# Gopc (Golgi-associated PDZ and coiled-coil motif-containing protein isoform X2), Mesocricetus auratus

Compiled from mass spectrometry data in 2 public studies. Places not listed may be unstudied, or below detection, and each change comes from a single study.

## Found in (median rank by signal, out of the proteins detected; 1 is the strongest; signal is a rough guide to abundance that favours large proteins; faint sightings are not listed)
* BHK-21 cells: rank 2700 of 7000 (1 study)
* inferior colliculus: rank 2600 of 5000 (1 study)

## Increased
* 4 °C cold exposure vs 37 °C — hamster BHK-21 fibroblast cells — 1.5× (n=4)